## Mycobacterium tuberculosis hspX – Alpha-crystallin

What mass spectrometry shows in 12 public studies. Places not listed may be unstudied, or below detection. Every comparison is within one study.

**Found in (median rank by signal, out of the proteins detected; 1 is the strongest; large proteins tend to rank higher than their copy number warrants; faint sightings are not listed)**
- cultured cells; #5 of 2000 (11 studies, middle half 2 to 28)

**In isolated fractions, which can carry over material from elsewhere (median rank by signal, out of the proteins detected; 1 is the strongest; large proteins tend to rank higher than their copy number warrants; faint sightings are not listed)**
- cultured cells, culture medium; #40 of 760 (2 studies, 3 to 77)

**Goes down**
- corramycin (0.125x MIC, 5 d) vs DMSO, in Mycobacterium tuberculosis H37Ra cells grown in 7H9 medium with OADC: 10-fold (n=4)
- acid stress pH 4.5 vs pH 6.5, in cell lysate of Mycobacterium tuberculosis clinical isolate S169 cultures: 43-fold (n=3)
- acid stress pH 4.5 vs pH 6.5, in culture filtrate of Mycobacterium tuberculosis clinical isolate S169 cultures: 2.1-fold (n=3)
- streptomycin and telaprevir vs streptomycin alone, in cell pellets of Mycobacterium tuberculosis cultures: 1.7-fold (n=3)